## Mouse lens proteome from embryonic day 15.5 to postnatal day 1 in wild-type mice (1 to 290 of 580)

Whole lenses of wild-type C57BL/6J mice at postnatal day 1 were compared with those at embryonic day 15.5. Over this period the lens grows rapidly, fiber cells accumulate crystallins, and proliferation slows. The vascular tunic that surrounds the embryonic lens begins to regress.

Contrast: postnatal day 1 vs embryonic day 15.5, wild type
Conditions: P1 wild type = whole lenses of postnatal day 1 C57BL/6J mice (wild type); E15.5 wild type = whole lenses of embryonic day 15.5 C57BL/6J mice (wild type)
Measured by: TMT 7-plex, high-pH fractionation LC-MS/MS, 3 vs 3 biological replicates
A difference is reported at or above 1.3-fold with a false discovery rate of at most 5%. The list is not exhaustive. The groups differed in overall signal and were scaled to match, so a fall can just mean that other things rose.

Of 3165 proteins tested, 238 were higher and 342 lower in “P1 wild type” than in “E15.5 wild type”.

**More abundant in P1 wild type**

| symbol | description | fold change | same direction in |
| --- | --- | --- | --- |
| Cryab | Alpha-crystallin B chain | 8.3× | 3/3 |
| Crygs | Gamma-crystallin S | 7.9× | 3/3 |
| Fabp5 | Fatty acid-binding protein 5 | 5.7× | 3/3 |
| Crybb2 | Beta-crystallin B2 | 5× | 3/3 |
| Crygb/Crygc | Gamma-crystallin B | 4.6× | 3/3 |
| Crygc | Gamma-crystallin C | 4.6× | 3/3 |
| Crygd | Gamma-crystallin D | 3.7× | 3/3 |
| Cryge/Cryga/Crygf/… | Gamma-crystallin E | 3.3× | 3/3 |
| Hmox1 | Heme oxygenase 1 | 3.3× | 3/3 |
| Cryba2 | Beta-crystallin A2 | 3.3× | 3/3 |
| Nbea | Neurobeachin | 3.2× | 3/3 |
| Hspb1 | Heat shock protein beta-1 | 3× | 3/3 |
| Crybb1 | Beta-crystallin B1 | 2.9× | 3/3 |
| Cryba1 | Beta-crystallin A1 | 2.9× | 3/3 |
| Cryga | Gamma-crystallin A | 2.9× | 3/3 |
| Cryaa | Alpha-crystallin A chain | 2.8× | 3/3 |
| Cryba4 | Beta-crystallin A4 | 2.8× | 3/3 |
| Crybb3 | Beta-crystallin B3 | 2.7× | 3/3 |
| Gstm1 | Glutathione S-transferase Mu 1 | 2.6× | 3/3 |
| Ggct | Gamma-glutamylcyclotransferase | 2.5× | 3/3 |
| Gamt | Guanidinoacetate N-methyltransferase | 2.4× | 3/3 |
| Bfsp1 | Filensin | 2.4× | 3/3 |
| Pgam2 | Phosphoglycerate mutase 2 | 2.4× | 3/3 |
| Ndrg1 | Protein NDRG1 | 2.3× | 3/3 |
| Aldoc/Aldoa | Fructose-bisphosphate aldolase C | 2.3× | 3/3 |
| Bfsp2 | Phakinin | 2.3× | 3/3 |
| Pcp4 | Calmodulin regulator protein PCP4 | 2.3× | 3/3 |
| S100a4 | Protein S100-A4 | 2.3× | 3/3 |
| Grifin | Grifin | 2.3× | 3/3 |
| Pacsin3 | Protein kinase C and casein kinase II substrate protein 3 | 2.2× | 3/3 |
| Lim2 | Lens fiber membrane intrinsic protein | 2.1× | 3/3 |
| Ranbp6/Ipo5 | Ran-binding protein 6 | 2.1× | 2/2 |
| S100a6 | Protein S100-A6 | 2× | 3/3 |
| Sin3b | Paired amphipathic helix protein Sin3b | 2× | 2/2 |
| Actn2 | Alpha-actinin-2 | 1.9× | 3/3 |
| Dkk3 | Dickkopf-related protein 3 | 1.9× | 3/3 |
| Plaat3 | Phospholipase A and acyltransferase 3 | 1.9× | 3/3 |
| Casp7 | Caspase-7 | 1.9× | 3/3 |
| Gdi2 | Rab GDP dissociation inhibitor beta | 1.9× | 3/3 |
| Pgm5/Pgm1 | Phosphoglucomutase-like protein 5 | 1.9× | 3/3 |
| Crygn | Gamma-crystallin N | 1.9× | 3/3 |
| Eno3 | Beta-enolase | 1.8× | 3/3 |
| Hmgn3 | High mobility group nucleosome-binding domain-containing protein 3 | 1.8× | 3/3 |
| Lgsn | Lengsin | 1.8× | 3/3 |
| Fn3krp | Ketosamine-3-kinase | 1.8× | 3/3 |
| Birc7 | Baculoviral IAP repeat-containing protein 7 | 1.8× | 3/3 |
| Mip | Lens fiber major intrinsic protein | 1.8× | 3/3 |
| Ass1 | Argininosuccinate synthase | 1.8× | 3/3 |
| Gstm5/Gstm1/Gstm2/… | Glutathione S-transferase Mu 5 | 1.8× | 3/3 |
| Gsn | Gelsolin | 1.8× | 3/3 |
| Pgk1 | Phosphoglycerate kinase 1 | 1.8× | 3/3 |
| Bpnt1 | 3'(2'),5'-bisphosphate nucleotidase 1 | 1.8× | 3/3 |
| Folr1 | Folate receptor alpha | 1.8× | 3/3 |
| Cotl1 | Coactosin-like protein | 1.8× | 3/3 |
| Ndufa13 | NADH dehydrogenase [ubiquinone] 1 alpha subcomplex subunit 13 | 1.8× | 3/3 |
| Gstm7 | Glutathione S-transferase Mu 7 | 1.8× | 3/3 |
| Uchl1 | Ubiquitin carboxyl-terminal hydrolase isozyme L1 | 1.8× | 3/3 |
| Gyg1 | Glycogenin-1 | 1.7× | 3/3 |
| Dnase2b | Deoxyribonuclease-2-beta | 1.7× | 2/2 |
| Ctnna2 | Catenin alpha-2 | 1.7× | 3/3 |
| Mocs2 | Molybdopterin synthase catalytic subunit | 1.7× | 3/3 |
| Stat1 | Signal transducer and activator of transcription 1 | 1.7× | 3/3 |
| Anxa2 | Annexin A2 | 1.7× | 3/3 |
| Gstp1 | Glutathione S-transferase P 1 | 1.7× | 3/3 |
| Hspb6 | Heat shock protein beta-6 | 1.7× | 2/2 |
| Mgarp | Protein MGARP | 1.7× | 3/3 |
| Smco3 | Single-pass membrane and coiled-coil domain-containing protein 3 | 1.7× | 3/3 |
| Tbcb | Tubulin-folding cofactor B | 1.7× | 3/3 |
| Cryz | Quinone oxidoreductase | 1.7× | 3/3 |
| Park7 | Parkinson disease protein 7 homolog | 1.7× | 3/3 |
| Gstm2 | Glutathione S-transferase Mu 2 | 1.7× | 3/3 |
| Vwa5a | von Willebrand factor A domain-containing protein 5A | 1.7× | 3/3 |
| Snta1 | Alpha-1-syntrophin | 1.7× | 3/3 |
| Gss | Glutathione synthetase | 1.7× | 3/3 |
| Pebp1 | Phosphatidylethanolamine-binding protein 1 | 1.6× | 3/3 |
| Hebp2 | Heme-binding protein 2 | 1.6× | 3/3 |
| Glo1 | Lactoylglutathione lyase | 1.6× | 3/3 |
| Ipo5 | Importin-5 | 1.6× | 3/3 |
| Lrrc20 | Leucine-rich repeat-containing protein 20 | 1.6× | 3/3 |
| Nap1l4 | Nucleosome assembly protein 1-like 4 | 1.6× | 3/3 |
| Ndufb6 | NADH dehydrogenase [ubiquinone] 1 beta subcomplex subunit 6 | 1.6× | 3/3 |
| Gpd1/Gpd1l | Glycerol-3-phosphate dehydrogenase [NAD(+)], cytoplasmic | 1.6× | 3/3 |
| S100a11 | Protein S100-A11 | 1.6× | 3/3 |
| Ndufc2 | NADH dehydrogenase [ubiquinone] 1 subunit C2 | 1.6× | 3/3 |
| Carhsp1 | Calcium-regulated heat stable protein 1 | 1.6× | 3/3 |
| Cops5 | COP9 signalosome complex subunit 5 | 1.6× | 3/3 |
| Gdi1/Gdi2 | Rab GDP dissociation inhibitor alpha | 1.6× | 3/3 |
| Ndufa11 | NADH dehydrogenase [ubiquinone] 1 alpha subcomplex subunit 11 | 1.6× | 3/3 |
| Ak1 | Adenylate kinase isoenzyme 1 | 1.6× | 3/3 |
| Ahsg | Alpha-2-HS-glycoprotein | 1.6× | 3/3 |
| Ube2o | (E3-independent) E2 ubiquitin-conjugating enzyme UBE2O | 1.6× | 3/3 |
| Paics | Bifunctional phosphoribosylaminoimidazole carboxylase/phosphoribosylaminoimidazole succinocarboxamide synthetase | 1.6× | 3/3 |
| Psme4 | Proteasome activator complex subunit 4 | 1.6× | 3/3 |
| Pakap | PALM2-AKAP2 fusion protein | 1.6× | 3/3 |
| Anxa6 | Annexin A6 | 1.6× | 3/3 |
| Mtpn | Myotrophin | 1.6× | 3/3 |
| Akr1a1 | Aldo-keto reductase family 1 member A1 | 1.6× | 3/3 |
| Metap1 | Methionine aminopeptidase 1 | 1.6× | 3/3 |
| Mif | Macrophage migration inhibitory factor | 1.6× | 3/3 |
| Ptgr2 | Prostaglandin reductase 2 | 1.5× | 3/3 |
| Tmem167a | Protein kish-A | 1.5× | 2/2 |
| Sntb2/Sntb1/Snta1 | Beta-2-syntrophin | 1.5× | 3/3 |
| Caprin2 | Caprin-2 | 1.5× | 3/3 |
| Dicer1/Dop1b/Fyco1/… | Endoribonuclease Dicer | 1.5× | 2/2 |
| Cnrip1 | CB1 cannabinoid receptor-interacting protein 1 | 1.5× | 3/3 |
| Npl | N-acetylneuraminate lyase | 1.5× | 3/3 |
| Me1 | NADP-dependent malic enzyme | 1.5× | 3/3 |
| Sms | Spermine synthase | 1.5× | 3/3 |
| Selenow | Selenoprotein W | 1.5× | 3/3 |
| Pip5kl1 | Phosphatidylinositol 4-phosphate 5-kinase-like protein 1 | 1.5× | 3/3 |
| Anxa1 | Annexin A1 | 1.5× | 3/3 |
| Ppl | Periplakin | 1.5× | 3/3 |
| Aldoa | Fructose-bisphosphate aldolase A | 1.5× | 3/3 |
| Herc4 | Probable E3 ubiquitin-protein ligase HERC4 | 1.5× | 3/3 |
| Cars1 | Cysteine--tRNA ligase, cytoplasmic | 1.5× | 3/3 |
| Dnajb2 | DnaJ homolog subfamily B member 2 | 1.5× | 3/3 |
| Prdx5 | Peroxiredoxin-5, mitochondrial | 1.5× | 3/3 |
| Arl3 | ADP-ribosylation factor-like protein 3 | 1.5× | 3/3 |
| Pygl/Pygm/Pygb | Glycogen phosphorylase, liver form | 1.5× | 3/3 |
| Rragc | Ras-related GTP-binding protein C | 1.5× | 3/3 |
| Pfkl | ATP-dependent 6-phosphofructokinase, liver type | 1.5× | 3/3 |
| Gja3 | Gap junction alpha-3 protein | 1.5× | 3/3 |
| Shc1 | SHC-transforming protein 1 | 1.5× | 3/3 |
| Eml2 | Echinoderm microtubule-associated protein-like 2 | 1.5× | 3/3 |
| Nrcam | Neuronal cell adhesion molecule | 1.5× | 3/3 |
| Blvra | Biliverdin reductase A | 1.5× | 3/3 |
| Wipi2 | WD repeat domain phosphoinositide-interacting protein 2 | 1.5× | 3/3 |
| Pgam1/Pgam2 | Phosphoglycerate mutase 1 | 1.5× | 3/3 |
| Fam114a1 | Protein Noxp20 | 1.5× | 3/3 |
| Abtb2 | Ankyrin repeat and BTB/POZ domain-containing protein 2 | 1.5× | 2/2 |
| Lsamp | Limbic system-associated membrane protein | 1.5× | 3/3 |
| Sirt2 | NAD-dependent protein deacetylase sirtuin-2 | 1.5× | 3/3 |
| Nol3 | Nucleolar protein 3 | 1.5× | 3/3 |
| Rexo2 | Oligoribonuclease, mitochondrial | 1.5× | 3/3 |
| Ptpra | Receptor-type tyrosine-protein phosphatase alpha | 1.5× | 3/3 |
| Pfkm/Pfkl | ATP-dependent 6-phosphofructokinase, muscle type | 1.5× | 2/2 |
| Aldh1a1 | Aldehyde dehydrogenase 1A1 | 1.5× | 3/3 |
| Rnh1 | Ribonuclease inhibitor | 1.5× | 3/3 |
| Arl2 | ADP-ribosylation factor-like protein 2 | 1.5× | 3/3 |
| Tmem223 | Transmembrane protein 223 | 1.5× | 2/2 |
| Grhpr | Glyoxylate reductase/hydroxypyruvate reductase | 1.5× | 3/3 |
| Add2 | Beta-adducin | 1.5× | 3/3 |
| Acyp2 | Acylphosphatase-2 | 1.5× | 3/3 |
| Ndufb5 | NADH dehydrogenase [ubiquinone] 1 beta subcomplex subunit 5, mitochondrial | 1.4× | 3/3 |
| Vit | Vitrin | 1.4× | 3/3 |

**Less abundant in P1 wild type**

| symbol | protein name | fold change | same direction in |
| --- | --- | --- | --- |
| H2bc14/H2bc26 | Histone H2B type 1-M | 4.8× | 3/3 |
| H2ac8/Hist1h2af/H2ac15 | Histone H2A type 1-E | 4.7× | 3/3 |
| H2ac20/H2ac21/H2ac8/… | Histone H2A type 2-C | 4.7× | 3/3 |
| H4c1 | Histone H4 | 4.4× | 3/3 |
| H2az1 | Histone H2A.Z | 3.9× | 3/3 |
| H2bc26 | Histone H2B type 3-B | 3.8× | 3/3 |
| Hist1h2af | Histone H2A type 1-F | 3.7× | 3/3 |
| H2ax | Histone H2AX | 3.7× | 3/3 |
| H3-5/H3c1/H3c2 | Histone H3.3C | 3.5× | 3/3 |
| Ca2 | Carbonic anhydrase 2 | 3× | 3/3 |
| Stfa1 | Stefin-1 | 2.8× | 2/2 |
| Cdk1 | Cyclin-dependent kinase 1 | 2.6× | 3/3 |
| Cks1b | Cyclin-dependent kinases regulatory subunit 1 | 2.2× | 2/2 |
| Npm1 | Nucleophosmin | 2.2× | 3/3 |
| Nes | Nestin | 2.2× | 3/3 |
| Gap43 | Neuromodulin | 2.1× | 2/2 |
| Ptma | Prothymosin alpha | 2.1× | 3/3 |
| Hmgb2 | High mobility group protein B2 | 2.1× | 3/3 |
| Pcna | Proliferating cell nuclear antigen | 2.1× | 3/3 |
| H1-1 | Histone H1.1 | 2.1× | 3/3 |
| Gtf2e2 | General transcription factor IIE subunit 2 | 2.1× | 3/3 |
| Mad2l1 | Mitotic spindle assembly checkpoint protein MAD2A | 2.1× | 2/2 |
| Rrp1 | Ribosomal RNA processing protein 1 homolog A | 2.1× | 2/2 |
| Cfdp1 | Craniofacial development protein 1 | 2.1× | 3/3 |
| Stmn1 | Stathmin | 2× | 3/3 |
| Rrm1 | Ribonucleoside-diphosphate reductase large subunit | 2× | 3/3 |
| Hmga1 | High mobility group protein HMG-I/HMG-Y | 2× | 3/3 |
| Crabp2 | Cellular retinoic acid-binding protein 2 | 2× | 2/2 |
| Hmbs | Porphobilinogen deaminase | 2× | 3/3 |
| Hmgn1 | Non-histone chromosomal protein HMG-14 | 1.9× | 3/3 |
| Macroh2a2 | Core histone macro-H2A.2 | 1.9× | 2/2 |
| Nasp | Nuclear autoantigenic sperm protein | 1.9× | 3/3 |
| Marcks | Myristoylated alanine-rich C-kinase substrate | 1.9× | 3/3 |
| Grb10 | Growth factor receptor-bound protein 10 | 1.9× | 2/2 |
| H1-5 | Histone H1.5 | 1.9× | 3/3 |
| Marcksl1 | MARCKS-related protein | 1.9× | 3/3 |
| Kpna2 | Importin subunit alpha-1 | 1.9× | 3/3 |
| Lig1 | DNA ligase 1 | 1.9× | 3/3 |
| Cycs | Cytochrome c, somatic | 1.9× | 3/3 |
| Mcm4 | DNA replication licensing factor MCM4 | 1.9× | 3/3 |
| H1-4/H1-2/H1-3 | Histone H1.4 | 1.8× | 3/3 |
| Hmgn2 | Non-histone chromosomal protein HMG-17 | 1.8× | 3/3 |
| Nolc1 | Nucleolar and coiled-body phosphoprotein 1 | 1.8× | 3/3 |
| Npm3 | Nucleoplasmin-3 | 1.8× | 2/2 |
| Blvrb | Flavin reductase (NADPH) | 1.8× | 3/3 |
| Spats2 | Spermatogenesis-associated serine-rich protein 2 | 1.8× | 2/2 |
| Fth1 | Ferritin heavy chain | 1.8× | 2/2 |
| Hmgcs1 | Hydroxymethylglutaryl-CoA synthase, cytoplasmic | 1.8× | 3/3 |
| Lbr | Delta(14)-sterol reductase LBR | 1.8× | 3/3 |
| Ahsp | Alpha-hemoglobin-stabilizing protein | 1.8× | 3/3 |
| Lyar | Cell growth-regulating nucleolar protein | 1.8× | 3/3 |
| Hspd1 | 60 kDa heat shock protein, mitochondrial | 1.8× | 3/3 |
| Mybbp1a | Myb-binding protein 1A | 1.8× | 3/3 |
| Fech | Ferrochelatase, mitochondrial | 1.8× | 3/3 |
| H1-2/H1-3 | Histone H1.2 | 1.7× | 3/3 |
| Trir | Telomerase RNA component interacting RNase | 1.7× | 3/3 |
| Hmgb3/Hmgb2 | High mobility group protein B3 | 1.7× | 3/3 |
| Gid8 | Glucose-induced degradation protein 8 homolog | 1.7× | 3/3 |
| Fen1 | Flap endonuclease 1 | 1.7× | 3/3 |
| Cetn2 | Centrin-2 | 1.7× | 3/3 |
| Hmgb1 | High mobility group protein B1 | 1.7× | 3/3 |
| Limd2 | LIM domain-containing protein 2 | 1.7× | 3/3 |
| Cbx5 | Chromobox protein homolog 5 | 1.7× | 3/3 |
| Ubap2 | Ubiquitin-associated protein 2 | 1.7× | 3/3 |
| Hmga2 | High mobility group protein HMGI-C | 1.7× | 3/3 |
| Mcm7 | DNA replication licensing factor MCM7 | 1.7× | 3/3 |
| Tcof1 | Treacle protein | 1.7× | 3/3 |
| Prim2 | DNA primase large subunit | 1.7× | 2/2 |
| Tmpo | Lamina-associated polypeptide 2, isoforms beta/delta/epsilon/gamma | 1.7× | 3/3 |
| Rbm5 | RNA-binding protein 5 | 1.7× | 2/2 |
| Smarca1/Smarca5 | SWI/SNF-related matrix-associated actin-dependent regulator of chromatin subfamily A member 1 | 1.7× | 3/3 |
| Chchd4 | Mitochondrial intermembrane space import and assembly protein 40 | 1.7× | 2/2 |
| Glrx5 | Glutaredoxin-related protein 5, mitochondrial | 1.7× | 3/3 |
| Mfap1b | Microfibrillar-associated protein 1B | 1.7× | 2/2 |
| Rrp12 | RRP12-like protein | 1.7× | 2/2 |
| Csrp2 | Cysteine and glycine-rich protein 2 | 1.7× | 2/2 |
| Morf4l1 | Mortality factor 4-like protein 1 | 1.7× | 3/3 |
| Hnrnpab | Heterogeneous nuclear ribonucleoprotein A/B | 1.6× | 3/3 |
| Trmt5 | tRNA (guanine(37)-N(1))-methyltransferase | 1.6× | 2/2 |
| Mbd3 | Methyl-CpG-binding domain protein 3 | 1.6× | 3/3 |
| Spag7 | Sperm-associated antigen 7 | 1.6× | 3/3 |
| Dnajc8 | DnaJ homolog subfamily C member 8 | 1.6× | 3/3 |
| Pklr | Pyruvate kinase PKLR | 1.6× | 3/3 |
| Mcm3 | DNA replication licensing factor MCM3 | 1.6× | 3/3 |
| Akap8 | A-kinase anchor protein 8 | 1.6× | 3/3 |
| COA4 | Cytochrome c oxidase assembly factor 4 homolog, mitochondrial | 1.6× | 2/2 |
| Cbx3 | Chromobox protein homolog 3 | 1.6× | 3/3 |
| Psip1 | PC4 and SFRS1-interacting protein | 1.6× | 3/3 |
| H1-3 | Histone H1.3 | 1.6× | 3/3 |
| Rrp9 | U3 small nucleolar RNA-interacting protein 2 | 1.6× | 2/2 |
| Ccdc50 | Coiled-coil domain-containing protein 50 | 1.6× | 3/3 |
| Paip2 | Polyadenylate-binding protein-interacting protein 2 | 1.6× | 3/3 |
| Mcm6 | DNA replication licensing factor MCM6 | 1.6× | 3/3 |
| Iws1 | Protein IWS1 homolog | 1.6× | 2/2 |
| Khdrbs1 | KH domain-containing, RNA-binding, signal transduction-associated protein 1 | 1.6× | 3/3 |
| Lmnb1 | Lamin-B1 | 1.6× | 3/3 |
| Brd3 | Bromodomain-containing protein 3 | 1.6× | 3/3 |
| Casp3 | Caspase-3 | 1.6× | 3/3 |
| Ndufa4 | Cytochrome c oxidase subunit NDUFA4 | 1.6× | 3/3 |
| Mrfap1 | MORF4 family-associated protein 1 | 1.6× | 2/2 |
| Nup188 | Nucleoporin NUP188 | 1.6× | 2/2 |
| Rcc2 | Protein RCC2 | 1.6× | 3/3 |
| Msh6 | DNA mismatch repair protein Msh6 | 1.6× | 3/3 |
| Dido1 | Death-inducer obliterator 1 | 1.6× | 2/2 |
| Set | Protein SET | 1.6× | 3/3 |
| Dek | Protein DEK | 1.6× | 3/3 |
| Tsr1 | Pre-rRNA-processing protein TSR1 homolog | 1.6× | 3/3 |
| Smarcad1 | SWI/SNF-related matrix-associated actin-dependent regulator of chromatin subfamily A containing DEAD/H box 1 | 1.6× | 2/2 |
| Trip13 | Pachytene checkpoint protein 2 homolog | 1.6× | 3/3 |
| Cemip2 | Cell surface hyaluronidase | 1.6× | 2/2 |
| Cdc26 | Anaphase-promoting complex subunit CDC26 | 1.6× | 3/3 |
| Tmem109 | Voltage-gated monoatomic cation channel TMEM109 | 1.6× | 3/3 |
| D8Ertd738e | Leydig cell tumor 10 kDa protein homolog | 1.6× | 2/2 |
| Mrto4 | mRNA turnover protein 4 homolog | 1.6× | 3/3 |
| Prpf3 | U4/U6 small nuclear ribonucleoprotein Prp3 | 1.6× | 3/3 |
| Rfc1 | Replication factor C subunit 1 | 1.6× | 3/3 |
| Sec61b | Protein transport protein Sec61 subunit beta | 1.6× | 3/3 |
| Srsf6 | Serine/arginine-rich splicing factor 6 | 1.5× | 3/3 |
| Anp32e | Acidic leucine-rich nuclear phosphoprotein 32 family member E | 1.5× | 3/3 |
| Ppp4r3a/Ppp4r3b | Serine/threonine-protein phosphatase 4 regulatory subunit 3A | 1.5× | 3/3 |
| Rbm25 | RNA-binding protein 25 | 1.5× | 3/3 |
| Creld2 | Protein disulfide isomerase Creld2 | 1.5× | 3/3 |
| Fus | RNA-binding protein FUS | 1.5× | 3/3 |
| C1qbp | Complement component 1 Q subcomponent-binding protein, mitochondrial | 1.5× | 3/3 |
| Rbm10/Rbm5 | RNA-binding protein 10 | 1.5× | 3/3 |
| Pnn | Pinin | 1.5× | 3/3 |
| Sub1 | Activated RNA polymerase II transcriptional coactivator p15 | 1.5× | 3/3 |
| Tmem214 | Transmembrane protein 214 | 1.5× | 2/2 |
| Khsrp/Fubp1 | Far upstream element-binding protein 2 | 1.5× | 3/3 |
| Nufip2 | FMR1-interacting protein NUFIP2 | 1.5× | 3/3 |
| Trim28 | Transcription intermediary factor 1-beta | 1.5× | 3/3 |
| Acin1 | Apoptotic chromatin condensation inducer in the nucleus | 1.5× | 3/3 |
| Lamb1 | Laminin subunit beta-1 | 1.5× | 3/3 |
| Mtdh | Protein LYRIC | 1.5× | 3/3 |
| Gtf2f1 | General transcription factor IIF subunit 1 | 1.5× | 3/3 |
| Caprin1 | Caprin-1 | 1.5× | 3/3 |
| Emd | Emerin | 1.5× | 3/3 |
| Mcm5 | DNA replication licensing factor MCM5 | 1.5× | 3/3 |
| Pold2 | DNA polymerase delta subunit 2 | 1.5× | 2/2 |
| Lsm14a | Protein LSM14 homolog A | 1.5× | 3/3 |
| Cwc15 | Spliceosome-associated protein CWC15 homolog | 1.5× | 2/2 |
| Rfc4 | Replication factor C subunit 4 | 1.5× | 3/3 |
| Fubp1 | Far upstream element-binding protein 1 | 1.5× | 3/3 |
| Zranb2 | Zinc finger Ran-binding domain-containing protein 2 | 1.5× | 3/3 |
| Lrrc59 | Leucine-rich repeat-containing protein 59 | 1.5× | 3/3 |

Crystallins of all families rise, led by alpha-crystallin B and gamma-crystallin S. Core histones fall, as do proliferation markers such as Pcna, Cdk1, Mad2l1 and Hmgb2, reflecting fewer dividing cells and the onset of fiber cell denucleation. The embryonic samples carry more blood from the lens vasculature, which should be kept in mind for any blood-borne protein.